Title: Mus musculus Mapkbp1 (Mitogen-activated protein kinase-binding protein 1)

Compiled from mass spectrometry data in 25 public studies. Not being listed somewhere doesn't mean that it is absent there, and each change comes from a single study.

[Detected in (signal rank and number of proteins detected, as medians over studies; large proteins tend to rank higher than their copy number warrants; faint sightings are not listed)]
round spermatids  #1300 of 5200 (1 study)
primary neurons  #2900 of 9200 (1 study)
mesangial cells  #2000 of 3500 (1 study)
testis  #3300 of 7200 (5 studies, 2100 to 5600)
embryonic stem cells  #3700 of 7200 (1 study)
striatum  #4200 of 8800 (1 study)
glomeruli  #4900 of 9700 (1 study)
visceral adipose tissue  #6000 of 8700 (1 study)
subcutaneous adipose tissue  #6000 of 8700 (1 study)

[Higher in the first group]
activated vs naive, in primary B cells from mouse lymph nodes: 2.8-fold (n=3)
anti-CD40 + IL-4 (40 h) vs naive, in B cells purified from lymph nodes of adult C57BL/6 mice: 59-fold (n=3)
anti-IgM + anti-CD40 + IL-4 (40 h) vs naive, in B cells purified from lymph nodes of adult C57BL/6 mice: 8.7-fold (n=3)
anti-IgM + IL-4 (40 h) vs naive, in B cells purified from lymph nodes of adult C57BL/6 mice: 67-fold (n=3)
FOXK1 overexpression vs empty vector, both activated with CD3/CD28 for 48 h, in primary CD4+ T cells from mice transduced with a Foxk1 vector vs primary CD4+ T cells from mice transduced with an empty vector: 1.9-fold (n=4)
4 weeks vs 1 week of age, in kidney of C57BL/6J mice: 1.9-fold (n=10)
postnatal day 5 vs day 2, in oocytes isolated from mouse ovaries: 2.9-fold (n=6)

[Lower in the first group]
DSS colitis day 10 vs healthy, in decellularized extracellular matrix of colon from mice: 1.8-fold (n=5)
liver-specific Uox knockout vs control, in kidney of mice with hepatocyte-specific Uox deletion and control mice: quantified only in Control (n=6)
32 °C vs 37 °C, both in 350 mOsm/l medium, in quiescent primary lung fibroblasts from mice, grown to confluence in culture: 1.6-fold (n=2)
IgE and IL-33 vs untreated, in cultured primary mouse mast cells: 2.5-fold (n=4)
IL-4 and IL-33 vs untreated, in cultured primary mouse mast cells: 2.7-fold (n=4)
IgE, IL-4 and IL-33 vs untreated, in cultured primary mouse mast cells: 3.4-fold (n=4)

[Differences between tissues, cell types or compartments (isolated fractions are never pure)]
mesangial cells vs endothelial cells, in Mus musculus: quantified only in mesangial (n=5)

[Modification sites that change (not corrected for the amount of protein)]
S1252 phosphorylation (Q6NS57): etoposide (0.5 µM, 4 h) vs untreated, in mouse embryonic stem cells grown in SILAC medium: 2.3-fold higher (n=2)
S19 phosphorylation (Q6NS57): HBSS starvation (1 h) vs fed DMEM, in ULK1-re-expressing cells, in ULK1/ULK2 double knockout mouse embryonic fibroblasts: 1.7-fold higher (n=5)
S19 phosphorylation (Q6NS57): high KCl (56 mM, 5 min) vs low KCl (5.6 mM, 5 min), in cultured hippocampal neurons from mouse embryos (DIV21): 3.5-fold lower (n=4)
S889 phosphorylation (Q6NS57): BCNU and auranofin (2 h) vs untreated, both stimulated with insulin, in 3T3-L1 adipocytes differentiated in culture from fibroblasts: 1.5-fold higher (n=4)
Y625 phosphotyrosine (Q6NS57): Fgfr2 lacking exon 18 vs full-length Fgfr2, in mouse NMuMG mammary epithelial cells stably expressing the indicated construct: 2.2-fold higher (n=3)